## Znf618, Zinc finger protein 618, Mus musculus

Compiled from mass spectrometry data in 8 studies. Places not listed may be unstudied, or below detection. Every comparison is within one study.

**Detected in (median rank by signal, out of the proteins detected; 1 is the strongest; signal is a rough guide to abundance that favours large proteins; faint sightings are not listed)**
• embryo head	rank 1900 of 7400 (1 study)
• fetal liver HSPCs	rank 1600 of 3800 (1 study)
• podocytes	rank 3100 of 7400 (1 study)
• retina	rank 4300 of 7300 (1 study)
• mIMCD3 cells	rank 3800 of 5500 (1 study)
• anterior presomitic mesoderm	rank 4600 of 7800 (1 study)
• somites	rank 4600 of 7800 (1 study)
• posterior presomitic mesoderm	rank 4800 of 7800 (1 study)

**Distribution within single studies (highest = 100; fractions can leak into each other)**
• fractions of neural stem cells: nucleus 100, whole 38, cytosol 25

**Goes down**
• wild-type C. rodentium-attached cells (6 dpi) vs uninfected — EpCAM+ colonic epithelial cells sorted from distal colon of C57BL/6 mice — 1.4x (n=3)
• CRM12 C. rodentium-attached cells (6 dpi) vs uninfected — EpCAM+ colonic epithelial cells sorted from distal colon of C57BL/6 mice — 1.3x (n=3)
• C. rodentium-attached vs non-attached cells, wild-type infection at 6 dpi — EpCAM+ colonic epithelial cells sorted from distal colon of C57BL/6 mice — 1.4x (n=3)

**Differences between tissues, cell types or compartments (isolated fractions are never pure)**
• nucleus vs whole cell input — mouse neural stem cells — 2.6x higher (n=4)
• nucleus vs cytosol — mouse neural stem cells — 4x higher (n=4)